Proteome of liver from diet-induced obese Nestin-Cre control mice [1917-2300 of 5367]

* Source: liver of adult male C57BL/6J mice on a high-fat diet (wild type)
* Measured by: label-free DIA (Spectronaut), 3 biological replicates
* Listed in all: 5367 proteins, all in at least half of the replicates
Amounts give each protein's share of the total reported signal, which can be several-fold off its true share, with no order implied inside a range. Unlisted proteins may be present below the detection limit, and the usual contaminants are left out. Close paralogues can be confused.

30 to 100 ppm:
symbol,name
Acacb,Acetyl-CoA carboxylase 2
Acad12,"Acyl-Coenzyme A dehydrogenase family, member 12"
Acap2,"Arf-GAP with coiled-coil, ANK repeat and PH domain-containing protein 2"
Acot7,Cytosolic acyl coenzyme A thioester hydrolase
Acp2,Lysosomal acid phosphatase
Adss2,Adenylosuccinate synthetase isozyme 2
Anxa3,Annexin A3
Apof,Apolipoprotein F
Arap1,"Arf-GAP with Rho-GAP domain, ANK repeat and PH domain-containing protein 1"
Arf6,ADP-ribosylation factor 6
Arfip1,Arfaptin-1
Armt1,Damage-control phosphatase ARMT1
Arsa,Arylsulfatase A
Atp6v0a1,V-type proton ATPase 116 kDa subunit a 1
Banf1,Barrier-to-autointegration factor
Bcas2,Pre-mRNA-splicing factor SPF27
Bcl2l13,Bcl-2-like protein 13
Bnip1,Vesicle transport protein SEC20
Cdc42ep1,Cdc42 effector protein 1
Chac2,Putative glutathione-specific gamma-glutamylcyclotransferase 2
Cisd3,"CDGSH iron-sulfur domain-containing protein 3, mitochondrial"
Clec4f,C-type lectin domain family 4 member F
Coa3,"Cytochrome c oxidase assembly factor 3 homolog, mitochondrial"
Commd9,COMM domain-containing protein 9
Copg2,Coatomer subunit gamma-2
Cops2,COP9 signalosome complex subunit 2
Cops4,COP9 signalosome complex subunit 4
Coq3,"Ubiquinone biosynthesis O-methyltransferase, mitochondrial"
Coq6,"Ubiquinone biosynthesis monooxygenase COQ6, mitochondrial"
Cpn1,Carboxypeptidase N catalytic chain
Cryab,Alpha-crystallin B chain
Csde1,Cold shock domain-containing protein E1
Csrp1,Cysteine and glycine-rich protein 1
Cybb,NADPH oxidase 2
Cybc1,Cytochrome b-245 chaperone 1
Cyp20a1,Cytochrome P450 20A1
Cyp2a4,Cytochrome P450 2A4
Cyp2j5,Cytochrome P450 2J5
Ddx19b,RNA helicase
Dlat,"Dihydrolipoyllysine-residue acetyltransferase component of pyruvate dehydrogenase complex, mitochondrial"
Dlg1,Disks large homolog 1
Dock2,Dedicator of cytokinesis protein 2
Drg1,Developmentally-regulated GTP-binding protein 1
Dusp23,Dual specificity protein phosphatase 23
Ears2,"Nondiscriminating glutamyl-tRNA synthetase EARS2, mitochondrial"
Eif1ax,"Eukaryotic translation initiation factor 1A, X-chromosomal"
Emilin1,EMILIN-1
Ermp1,Endoplasmic reticulum metallopeptidase 1
Exoc4,Exocyst complex component 4
Ezr,Ezrin
F9,Coagulation factor IX
Fabp7,"Fatty acid-binding protein, brain"
Fam98a,Protein FAM98A
Farp2,"FERM, ARHGEF and pleckstrin domain-containing protein 2"
Fkbp5,Peptidyl-prolyl cis-trans isomerase FKBP5
Flii,Protein flightless-1 homolog
Gale,UDP-glucose 4-epimerase
Galk2,N-acetylgalactosamine kinase
Gga1,ADP-ribosylation factor-binding protein GGA1
Gimd1,GTPase IMAP family member GIMD1
Gls2,"Glutaminase liver isoform, mitochondrial"
Gm4788,Predicted gene 4788
Gramd2b,GRAM domain-containing protein 2B
Gspt1,Eukaryotic peptide chain release factor GTP-binding subunit ERF3A
Gstp3,GST class-pi
Gyg1,Glycogenin-1
Hdgf,Hepatoma-derived growth factor
Hdhd3,Haloacid dehalogenase-like hydrolase domain-containing protein 3
Hexa,Beta-hexosaminidase subunit alpha
Hmox1,Heme oxygenase 1
Ints5,Integrator complex subunit 5
Irf3,Interferon regulatory factor 3
Itih3,Inter-alpha-trypsin inhibitor heavy chain H3
Jup,Junction plakoglobin
Kif5b,Kinesin-1 heavy chain
Kpna4,Importin subunit alpha-3
Lamp1,Lysosome-associated membrane glycoprotein 1
Lars1,"Leucine--tRNA ligase, cytoplasmic"
Lgals3bp,Galectin-3-binding protein
Lims1,LIM and senescent cell antigen-like-containing domain protein 1
Lmf2,Lipase maturation factor 2
Lmnb2,Lamin-B2
Man2b1,Lysosomal alpha-mannosidase
Mapk10,"Isoform of Q61831, Mitogen-activated protein kinase"
Mblac2,Acyl-coenzyme A thioesterase MBLAC2
Miga2,Mitoguardin 2
Mpc1,Mitochondrial pyruvate carrier 1
Mrc1,Macrophage mannose receptor 1
Mrpl12,Large ribosomal subunit protein bL12m
Mrpl46,Large ribosomal subunit protein mL46
Mrpl53,Large ribosomal subunit protein mL53
Mrps2,Small ribosomal subunit protein uS2m
Mrps22,Small ribosomal subunit protein mS22
Mrps27,Small ribosomal subunit protein mS27
Msrb1,Methionine-R-sulfoxide reductase B1
Mtnd5,NADH-ubiquinone oxidoreductase chain 5
Naa15,"Isoform of Q80UM3, N-alpha-acetyltransferase 15, NatA auxiliary subunit"
Nadsyn1,Glutamine-dependent NAD(+) synthetase
Naprt,Nicotinate phosphoribosyltransferase
Ncald,Neurocalcin-delta
Ndufaf3,NADH dehydrogenase [ubiquinone] 1 alpha subcomplex assembly factor 3
Nfia,Nuclear factor 1 A-type
Nherf1,Na(+)/H(+) exchange regulatory cofactor NHE-RF1
Nras,GTPase NRas
Nudt16,U8 snoRNA-decapping enzyme
Nudt7,Peroxisomal coenzyme A diphosphatase NUDT7
Pak2,Serine/threonine-protein kinase PAK 2
Pdp2,"[Pyruvate dehydrogenase [acetyl-transferring]]-phosphatase 2, mitochondrial"
Pex19,Peroxisomal biogenesis factor 19
Pi4ka,Phosphatidylinositol 4-kinase alpha
Pin4,Peptidyl-prolyl cis-trans isomerase NIMA-interacting 4
Pitpnb,Phosphatidylinositol transfer protein beta isoform
Ppfibp1,Liprin-beta-1
Ppp1cc,Serine/threonine-protein phosphatase PP1-gamma catalytic subunit
Ppp2r5c,Serine/threonine-protein phosphatase 2A 56 kDa regulatory subunit gamma isoform
Prpf4,U4/U6 small nuclear ribonucleoprotein Prp4
Psip1,PC4 and SFRS1-interacting protein
Psmf1,Proteasome inhibitor PI31 subunit
Ptcd3,Small ribosomal subunit protein mS39
Puf60,Poly(U)-binding-splicing factor PUF60
Pycard,Apoptosis-associated speck-like protein containing a CARD
QNG1,Queuosine 5'-phosphate N-glycosylase/hydrolase
Rab6a,Ras-related protein Rab-6A
Rad23b,UV excision repair protein RAD23 homolog B
Rae1,mRNA export factor
Rarres2,Retinoic acid receptor responder protein 2
Rars2,"Probable arginine--tRNA ligase, mitochondrial"
Reep6,Receptor expression-enhancing protein 6
Rhod,Rho-related GTP-binding protein RhoD
Rhpn2,Rhophilin-2
Ruvbl1,RuvB-like 1
Sart3,"Spliceosome associated factor 3, U4/U6 recycling protein"
Scarb2,Lysosome membrane protein 2
Scrn2,Secernin-2
Sec11a,Signal peptidase complex catalytic subunit SEC11A
Sec24d,"Sec24-related gene family, member D (S. cerevisiae)"
Sel1l,Protein sel-1 homolog 1
Sepsecs,O-phosphoseryl-tRNA(Sec) selenium transferase
Serpinh1,Serpin H1
Sfxn3,Sideroflexin-3
Sfxn5,Sideroflexin-5
Sh3glb1,Endophilin-B1
Slc25a23,Mitochondrial adenyl nucleotide antiporter SLC25A23
Slc30a1,Proton-coupled zinc antiporter SLC30A1
Smad2,Mothers against decapentaplegic homolog 2
Smap2,Stromal membrane-associated protein 2
Smarca1,SWI/SNF-related matrix-associated actin-dependent regulator of chromatin subfamily A member 1
Smc1a,Structural maintenance of chromosomes protein 1A
Smyd5,Protein-lysine N-trimethyltransferase SMYD5
Snap29,Synaptosomal-associated protein 29
Snrpc,U1 small nuclear ribonucleoprotein C
Sntb1,Beta-1-syntrophin
Snx27,Sorting nexin-27
Sorbs3,Vinexin
Sphk2,Sphingosine kinase 2
Srr,Serine racemase
Stat1,Signal transducer and activator of transcription 1
Stau1,Double-stranded RNA-binding protein Staufen homolog 1
Sult1e1,Sulfotransferase 1E1
Supv3l1,"ATP-dependent RNA helicase SUPV3L1, mitochondrial"
Tardbp,TAR DNA-binding protein 43
Tbcc,Tubulin-specific chaperone C
Tfam,"Transcription factor A, mitochondrial"
Thrsp,Thyroid hormone-inducible hepatic protein
Tln2,"Isoform of Q71LX4, Talin-2"
Tns1,"Isoform of E9Q0S6, Tensin 1"
Tpm4,Tropomyosin alpha-4 chain
Tra2b,Transformer-2 protein homolog beta
Trabd,TraB domain-containing protein
Tradd,Tumor necrosis factor receptor type 1-associated DEATH domain protein
Ttll12,Tubulin--tyrosine ligase-like protein 12
Txndc15,Thioredoxin domain-containing protein 15
U2af1,Splicing factor U2AF 35 kDa subunit
Ube2r2,Ubiquitin-conjugating enzyme E2 R2
Ugt3a1,UDP-glucuronosyltransferase 3A1
Umps,Uridine 5'-monophosphate synthase
Upf1,Regulator of nonsense transcripts 1
Vamp8,Vesicle-associated membrane protein 8
Washc5,WASH complex subunit 5
Wdr73,Integrator complex assembly factor WDR73
Wdr77,Methylosome protein WDR77
Xpo7,Exportin-7

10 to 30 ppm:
symbol,protein name
Acad10,Acyl-CoA dehydrogenase family member 10
Acp5,Tartrate-resistant acid phosphatase type 5
Acyp1,Acylphosphatase-1
Afg3l2,Mitochondrial inner membrane m-AAA protease component AFG3L2
Ahsa1,Activator of 90 kDa heat shock protein ATPase homolog 1
Akt1s1,Proline-rich AKT1 substrate 1
Alcam,"Isoform of Q61490, Activated leukocyte cell adhesion molecule"
Alg5,Dolichyl-phosphate beta-glucosyltransferase
Ap3m1,AP-3 complex subunit mu-1
Babam2,BRISC and BRCA1-A complex member 2
Bad,Bcl2-associated agonist of cell death
Bag6,Large proline-rich protein BAG6
Baiap2l1,BAR/IMD domain-containing adapter protein 2-like 1
Bst2,Bone marrow stromal antigen 2
Btd,Biotinidase
Bzw1,eIF5-mimic protein 2
C1s1,Complement C1s-1 subcomponent
Cand1,Cullin-associated NEDD8-dissociated protein 1
Cars1,"Cysteine--tRNA ligase, cytoplasmic"
Ccdc124,Coiled-coil domain-containing protein 124
Cd5l,CD5 antigen-like
Cherp,Calcium homeostasis endoplasmic reticulum protein
Chmp4b,Charged multivesicular body protein 4b
Chp1,Calcineurin B homologous protein 1
Clptm1,Putative lipid scramblase CLPTM1
Clptm1l,Lipid scramblase CLPTM1L
Cnot1,CCR4-NOT transcription complex subunit 1
Commd1,COMM domain-containing protein 1
Coq10a,"Isoform of E9Q3H6, Polyketide_cyc domain-containing protein"
Coq7,"NADPH-dependent 3-demethoxyubiquinone 3-hydroxylase, mitochondrial"
Cpped1,Serine/threonine-protein phosphatase CPPED1
Cstf2,Cleavage stimulation factor subunit 2
Cutc,Copper homeostasis protein cutC homolog
Cwf19l1,CWF19-like protein 1
Cyb5r1,NADH-cytochrome b5 reductase 1
Cyp2c37,Cytochrome P450 2C37
Dcps,m7GpppX diphosphatase
Ddrgk1,DDRGK domain-containing protein 1
Dis3l2,DIS3-like exonuclease 2
Dnajc22,DnaJ homolog subfamily C member 22
Dpp9,Dipeptidyl peptidase 9
Dtx3l,E3 ubiquitin-protein ligase DTX3L
Eftud2,116 kDa U5 small nuclear ribonucleoprotein component
Eif1,Eukaryotic translation initiation factor 1
Eif2a,Eukaryotic translation initiation factor 2A
Eif2s2,Eukaryotic translation initiation factor 2 subunit 2
Eif3d,Eukaryotic translation initiation factor 3 subunit D
Emc7,Endoplasmic reticulum membrane protein complex subunit 7
Entpd1,Ectonucleoside triphosphate diphosphohydrolase 1
Eny2,Transcription and mRNA export factor ENY2
Epb41,Protein 4.1
Epb41l3,"Isoform of Q9WV92, FERM domain-containing protein"
Epb42,Protein 4.2
Esyt2,Extended synaptotagmin-2
Exosc10,Exosome complex component 10
F12,Coagulation factor XII
Fads6,Fatty acid desaturase 6
Fn3k,Fructosamine-3-kinase
Fubp1,"Isoform of Q91WJ8, Far upstream element-binding protein 1"
Gaa,Lysosomal alpha-glucosidase
Gar1,H/ACA ribonucleoprotein complex subunit 1
Gbp1,Guanylate-binding protein 1
Gna13,Guanine nucleotide-binding protein subunit alpha-13
Gosr1,Golgi SNAP receptor complex member 1
Gpihbp1,Glycosylphosphatidylinositol-anchored high density lipoprotein-binding protein 1
Gucy1b1,Guanylate cyclase soluble subunit beta-1
Hao1,2-Hydroxyacid oxidase 1
Hgd,"Homogentisate 1,2-dioxygenase"
Hnf4a,Hepatocyte nuclear factor 4-alpha
Htt,Huntingtin
Huwe1,E3 ubiquitin-protein ligase HUWE1
Ibtk,Inhibitor of Bruton tyrosine kinase
Idh3b,Isocitrate dehydrogenase
Igha,"Isoform of A0A0A6YXW6, Immunoglobulin heavy constant alpha"
Isoc2b,Isochorismatase domain-containing protein 2B
Ist1,IST1 homolog
Itgav,Integrin alpha-V
Itsn1,Intersectin-1
Krt18,"Keratin, type I cytoskeletal 18"
Lgi4,Leucine-rich repeat LGI family member 4
Lmo7,LIM domain only 7
Lratd2,LRAT domain-containing 1
Lyrm4,LYR motif-containing protein 4
Maip1,"m-AAA protease-interacting protein 1, mitochondrial"
Map2k6,Dual specificity mitogen-activated protein kinase kinase 6
Mapk1,Mitogen-activated protein kinase 1
Matk,Megakaryocyte-associated tyrosine-protein kinase
Metap2,Methionine aminopeptidase 2
MGI:1925941,UPF0598 protein C8orf82 homolog
Mme,Neprilysin
Mocs1,Molybdenum cofactor biosynthesis protein 1
Mrpl14,Large ribosomal subunit protein uL14m
Mrpl24,Large ribosomal subunit protein uL24m
Mrps9,Small ribosomal subunit protein uS9m
Msmo1,Methylsterol monooxygenase 1
Mtpn,Myotrophin
Mvd,Diphosphomevalonate decarboxylase
Myo1d,Unconventional myosin-Id
Nagpa,N-acetylglucosamine-1-phosphodiester alpha-N-acetylglucosaminidase
Nags,"N-acetylglutamate synthase, mitochondrial"
Napa,Alpha-soluble NSF attachment protein
Ndufa3,NADH dehydrogenase [ubiquinone] 1 alpha subcomplex subunit 3
Nid2,Nidogen-2
Nt5c3a,Cytosolic 5'-nucleotidase 3A
Nt5e,5'-nucleotidase
Nup160,Nuclear pore complex protein Nup160
Ogt,UDP-N-acetylglucosamine--peptide N-acetylglucosaminyltransferase 110 kDa subunit
Osbpl1a,Oxysterol-binding protein-related protein 1
Oxsm,"3-oxoacyl-[acyl-carrier-protein] synthase, mitochondrial"
Pam16,Mitochondrial import inner membrane translocase subunit TIM16
Pcmt1,Protein-L-isoaspartate(D-aspartate) O-methyltransferase
Pdcd4,Programmed cell death protein 4
Pde2a,"cGMP-dependent 3',5'-cyclic phosphodiesterase"
Pdhx,"Pyruvate dehydrogenase protein X component, mitochondrial"
Pef1,Peflin
Pex6,Peroxisomal ATPase PEX6
Pgm2,Phosphopentomutase
Phkg2,"Phosphorylase b kinase gamma catalytic chain, liver/testis isoform"
Phyh,"Phytanoyl-CoA dioxygenase, peroxisomal"
Pik3ap1,Phosphoinositide 3-kinase adapter protein 1
Plekhg3,Pleckstrin homology domain-containing family G member 3
Plrg1,Pleiotropic regulator 1
Plscr1,Phospholipid scramblase 1
Plxna1,Plexin-A1
Pmm2,Phosphomannomutase 2
Pnkp,Bifunctional polynucleotide phosphatase/kinase
Pnn,Pinin
Ppm1b,"Isoform of P36993, Protein-serine/threonine phosphatase"
Ppp2r5a,Serine/threonine-protein phosphatase 2A 56 kDa regulatory subunit alpha isoform
Ppp3ca,Protein phosphatase 3 catalytic subunit alpha
Ppp6c,Serine/threonine-protein phosphatase 6 catalytic subunit
Ppt2,Lysosomal thioesterase PPT2
Prxl2b,Prostamide/prostaglandin F synthase
Psmb10,Proteasome subunit beta type-10
Rab43,Ras-related protein Rab-43
Rac1,Ras-related C3 botulinum toxin substrate 1
Rad50,DNA repair protein RAD50
Rai14,Ankycorbin
Ranbp10,Ran-binding protein 10
Rangap1,Ran GTPase-activating protein 1
Rbm22,Pre-mRNA-splicing factor RBM22
Rbpms2,RNA-binding protein with multiple splicing 2
Rfk,Riboflavin kinase
Rhot1,Mitochondrial Rho GTPase 1
Rmdn2,Regulator of microtubule dynamics protein 2
Rpl37,Large ribosomal subunit protein eL37
Rpp25l,Ribonuclease P protein subunit p25-like protein
Rragb,Ras-related GTP-binding protein B
Safb,Scaffold attachment factor B1
Sars1,"Serine--tRNA ligase, cytoplasmic"
Scarb1,Scavenger receptor class B member 1
Sdf2l1,Stromal cell-derived factor 2-like protein 1
Selenop,Selenoprotein P
Serpinf2,Alpha-2-antiplasmin
Sf3a2,"Isoform of Q62203, Splicing factor 3A subunit 2"
Sf3a3,Splicing factor 3A subunit 3
Sh3bgrl,Adapter Sh3bgrl
Siae,Sialate O-acetylesterase
Slc22a1,Solute carrier family 22 member 1
Slc25a15,Mitochondrial ornithine transporter 1
Slc26a1,Sulfate anion transporter 1
Slc35a3,UDP-N-acetylglucosamine transporter
Smarca5,SWI/SNF-related matrix-associated actin-dependent regulator of chromatin subfamily A member 5
Smpd2,Sphingomyelin phosphodiesterase 2
Snap23,Synaptosomal-associated protein 23
Sorbs2,Sorbin and SH3 domain-containing protein 2
Spag9,C-Jun-amino-terminal kinase-interacting protein 4
Srgap2,SLIT-ROBO Rho GTPase-activating protein 2
Ssrp1,FACT complex subunit SSRP1
Sumo1,Small ubiquitin-related modifier 1
Supt5h,Transcription elongation factor SPT5
Susd2,Sushi domain-containing protein 2
Tcp11l1,T-complex protein 11-like protein 1
Timm10b,Mitochondrial import inner membrane translocase subunit Tim10 B
Tiprl,TIP41-like protein
Tm7sf2,Delta(14)-sterol reductase TM7SF2
Tmem160,Transmembrane protein 160
Tmem19,Transmembrane protein 19
Tor1b,Torsin-1B
Trappc11,Trafficking protein particle complex subunit 11
Trappc4,Trafficking protein particle complex subunit 4
Trim28,Transcription intermediary factor 1-beta
Tstd3,Thiosulfate sulfurtransferase/rhodanese-like domain-containing protein 3
Uap1,UDP-N-acetylhexosamine pyrophosphorylase
Ufl1,E3 UFM1-protein ligase 1
Ugt2b35,UDP-glucuronosyltransferase
Upb1,Beta-ureidopropionase
Uros,Uroporphyrinogen-III synthase
Usp24,Ubiquitin carboxyl-terminal hydrolase 24
Usp47,Ubiquitin carboxyl-terminal hydrolase 47
Usp8,Ubiquitin carboxyl-terminal hydrolase 8
Vps26a,Vacuolar protein sorting-associated protein 26A
Vps4b,Vacuolar protein sorting-associated protein 4B
Vps51,Vacuolar protein sorting-associated protein 51 homolog
Wdr82,WD repeat-containing protein 82
Xpnpep3,Xaa-Pro aminopeptidase 3
Xpo5,Exportin-5
Yipf6,Protein YIPF6
Ykt6,Synaptobrevin homolog YKT6
Yme1l1,ATP-dependent zinc metalloprotease YME1L1
Zbtb20,Zinc finger and BTB domain-containing protein 20
Zzef1,"Isoform of Q5SSH7, Zinc finger ZZ-type and EF-hand domain-containing protein 1"